## I79_010324 – Malectin in Cricetulus griseus

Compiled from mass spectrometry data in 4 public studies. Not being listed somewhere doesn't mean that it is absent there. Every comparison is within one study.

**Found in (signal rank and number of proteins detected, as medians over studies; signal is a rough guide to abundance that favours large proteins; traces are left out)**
* CHO-K1GS cells	#720 of 4700 (1 study)
* CHO-K1 cells	#1300 of 4400 (3 studies, 800 to 2000)

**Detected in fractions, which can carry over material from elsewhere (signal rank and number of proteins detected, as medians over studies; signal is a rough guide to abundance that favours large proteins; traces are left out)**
* CHO cells, subcellular fractions pooled	#980 of 4600 (1 study)